Title: Effect of severe hypoxia on protein levels in human HUVEC-CS endothelial cells

HUVEC-CS human endothelial cells were placed for 24 hours in a sealed chamber at below 0.1% O2, or kept at normal oxygen, both with vehicle only. Low oxygen stabilises the HIF transcription factors, which switch on glycolysis, collagen-modifying enzymes and other adaptive genes. The cells were grown in heavy lysine and arginine medium during this period, and the amounts compared here include both newly made and pre-existing protein.

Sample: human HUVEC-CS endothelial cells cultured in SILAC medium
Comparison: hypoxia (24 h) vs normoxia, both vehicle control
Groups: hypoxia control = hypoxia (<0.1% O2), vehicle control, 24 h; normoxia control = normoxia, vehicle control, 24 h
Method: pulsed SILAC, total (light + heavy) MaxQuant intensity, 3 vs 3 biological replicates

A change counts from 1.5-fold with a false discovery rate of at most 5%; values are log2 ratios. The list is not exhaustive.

Of 5393 proteins compared, 9 were higher and 18 lower in “hypoxia control” than in “normoxia control”.

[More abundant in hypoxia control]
COL18A1 – Collagen alpha-1(XVIII) chain	+2.4, 3/3 agree
PLIN2 – Perilipin-2	+2.0, 3/3 agree
GYS1 – Glycogen [starch] synthase, muscle	+2.0, 3/3 agree
P4HA1 – Prolyl 4-hydroxylase subunit alpha-1	+1.8, 3/3 agree
HK2 – Hexokinase-2	+1.8, 3/3 agree
CHCHD2/CHCHD2P9 – Coiled-coil-helix-coiled-coil-helix domain-containing protein 2	+1.3, 3/3 agree
PCK2 – Phosphoenolpyruvate carboxykinase [GTP], mitochondrial	+1.2, 3/3 agree
P4HA2 – Prolyl 4-hydroxylase subunit alpha-2	+1.1, 3/3 agree
PGK1 – Phosphoglycerate kinase 1	+0.8, 3/3 agree

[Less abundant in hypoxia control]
S100A2 – Protein S100-A2	-3.7, 3/3 agree
UBE2S – Ubiquitin-conjugating enzyme E2 S	-3.6, 3/3 agree
SPDL1 – Protein Spindly	-3.0, 3/3 agree
TCAF1 – TRPM8 channel-associated factor 1	-2.8, 3/3 agree
SQSTM1 – Sequestosome-1	-2.7, 3/3 agree
LAMB1 – Laminin subunit beta-1	-2.2, 3/3 agree
PRKAR1A – cAMP-dependent protein kinase type I-alpha regulatory subunit	-2.2, 3/3 agree
COA7 – Cytochrome c oxidase assembly factor 7	-2.1, 3/3 agree
PLK1 – Serine/threonine-protein kinase PLK1	-1.7, 3/3 agree
LAMC1 – Laminin subunit gamma-1	-1.6, 3/3 agree
CCNB1 – G2/mitotic-specific cyclin-B1	-1.6, 3/3 agree
UBE2C – Ubiquitin-conjugating enzyme E2 C	-1.5, 3/3 agree
HMGCS1 – Hydroxymethylglutaryl-CoA synthase, cytoplasmic	-1.5, 3/3 agree
SMTN – Smoothelin	-1.4, 3/3 agree
H2BC3/H2BC17/H2BC11/… – Histone H2B type 1-B	-1.3, 3/3 agree
TPX2 – Targeting protein for Xklp2	-1.2, 3/3 agree
TOP2A – DNA topoisomerase 2-alpha	-1.1, 3/3 agree
EPHA2 – Ephrin type-A receptor 2	-1.0, 3/3 agree

Proteins higher in hypoxia include well-known HIF targets: the glycolytic enzymes HK2 and PGK1, the collagen prolyl hydroxylases P4HA1 and P4HA2, the lipid-droplet protein PLIN2 and glycogen synthase GYS1. Proteins lower in hypoxia include many mitotic regulators (PLK1, CCNB1, UBE2C, TPX2, TOP2A, Spindly), pointing to reduced cell division, along with the laminin chains LAMB1 and LAMC1.